Zea mays LOC100283595 (NADP-dependent oxidoreductase domain-containing protein) [K7UZN5]

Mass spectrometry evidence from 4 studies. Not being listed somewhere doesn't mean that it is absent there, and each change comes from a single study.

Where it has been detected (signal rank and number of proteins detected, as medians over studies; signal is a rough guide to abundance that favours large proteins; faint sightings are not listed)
root | rank 760 of 2200 (3 studies, 320 to 1100)
leaf | rank 670 of 1600 (2 studies, 360 to 980)

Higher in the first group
PEG osmotic stress vs control in tolerant line, in leaves of popcorn maize seedlings of the osmotic-tolerant inbred line 1824-2: 4.3× (n=3)
PEG osmotic stress vs control in sensitive line, in leaves of popcorn maize seedlings of the osmotic-sensitive inbred line 1877-3: 2.1× (n=3)